**Cysteinyl-tRNA synthetase, cytoplasmic (Cars) in Mus musculus**

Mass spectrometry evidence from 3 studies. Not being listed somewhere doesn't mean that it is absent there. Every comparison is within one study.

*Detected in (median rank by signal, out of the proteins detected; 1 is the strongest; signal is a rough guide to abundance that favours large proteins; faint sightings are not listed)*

- muscle  no. 1200 of 3500 (1 study)
- Hepa 1-6 cells  no. 1400 of 4500 (1 study)

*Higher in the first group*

- allograft tumors of mouse melanoma cells grown in C57BL/6 mice; Ndufs4 knockout vs non-targeting control: 1.3× (n=4)